## Small polar metabolites in peptide-activated mouse OT-1 CD8+ T cells after 48 hours (negative-ion LC-MS)

Splenic CD8+ T cells from OT-1 mice, whose T cell receptor recognises the ovalbumin peptide SIINFEKL, were activated with this peptide and IL-2 for 48 hours in RPMI medium. Viable cells were then enriched on a Ficoll gradient and frozen as pellets. These untreated cells are the controls in a study of DFMO, an inhibitor of ornithine decarboxylase, the enzyme that begins polyamine synthesis.

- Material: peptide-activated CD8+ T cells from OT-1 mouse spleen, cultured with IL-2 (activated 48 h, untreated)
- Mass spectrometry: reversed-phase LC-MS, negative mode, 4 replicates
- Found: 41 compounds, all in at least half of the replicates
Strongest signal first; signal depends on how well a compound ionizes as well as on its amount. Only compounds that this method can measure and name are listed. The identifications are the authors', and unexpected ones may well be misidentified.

{"Rank": 1, "Molecule": "Glutamic acid"}
{"Rank": 2, "Molecule": "Aspartic acid"}
{"Rank": 3, "Molecule": "Malic acid"}
{"Rank": 4, "Molecule": "Pyroglutamic acid"}
{"Rank": 5, "Molecule": "Serine"}
{"Rank": 6, "Molecule": "Dihydroxyacetone phosphate"}
{"Rank": 7, "Molecule": "Glutamine"}
{"Rank": 8, "Molecule": "Arginine"}
{"Rank": 9, "Molecule": "Taurine"}
{"Rank": 10, "Molecule": "Asparagine"}
{"Rank": 11, "Molecule": "Threonine or Homoserine"}
{"Rank": 12, "Molecule": "CMP"}
{"Rank": 13, "Molecule": "Succinic acid"}
{"Rank": 14, "Molecule": "Histidine"}
{"Rank": 15, "Molecule": "N-Acetylleucine"}
{"Rank": 16, "Molecule": "Hexose"}
{"Rank": 17, "Molecule": "3-Methyladipic acid"}
{"Rank": 18, "Molecule": "Glycolic acid"}
{"Rank": 19, "Molecule": "Ribose 5-phosphate or Ribulose 5-phosphate"}
{"Rank": 20, "Molecule": "Cysteic acid"}
{"Rank": 21, "Molecule": "N-Acetylneuraminic acid"}
{"Rank": 22, "Molecule": "Disaccharide"}
{"Rank": 23, "Molecule": "Glycerol 2-phosphate or Glycerol 3-phosphate"}
{"Rank": 24, "Molecule": "Adenine"}
{"Rank": 25, "Molecule": "Glucuronic acid or Glucuronolactone or Galacturonic acid"}
{"Rank": 26, "Molecule": "Pantothenic acid"}
{"Rank": 27, "Molecule": "Tryptophan"}
{"Rank": 28, "Molecule": "Gluconic acid or Gulonolactone"}
{"Rank": 29, "Molecule": "Tyrosine"}
{"Rank": 30, "Molecule": "Urocanic acid"}
{"Rank": 31, "Molecule": "Citrulline"}
{"Rank": 32, "Molecule": "Cysteinesulfinic acid"}
{"Rank": 33, "Molecule": "2-Hydroxyglutaric acid"}
{"Rank": 34, "Molecule": "ADP"}
{"Rank": 35, "Molecule": "Sarcosine or beta-Alanine"}
{"Rank": 36, "Molecule": "N-Acetylhexosamine"}
{"Rank": 37, "Molecule": "Sulfoacetaldehyde"}
{"Rank": 38, "Molecule": "Propionic acid"}
{"Rank": 39, "Molecule": "Pyridoxal"}
{"Rank": 40, "Molecule": "Anthranilic acid"}
{"Rank": 41, "Molecule": "Cytidine 2',3'-cyclic phosphate"}

Glutamic acid, aspartic acid and malic acid lead the list. This fits the heavy use of glutamine and of TCA-cycle-linked transamination in activated T cells. Intermediates of glycolysis and the pentose phosphate pathway also appear, including dihydroxyacetone phosphate and ribose 5-phosphate or ribulose 5-phosphate.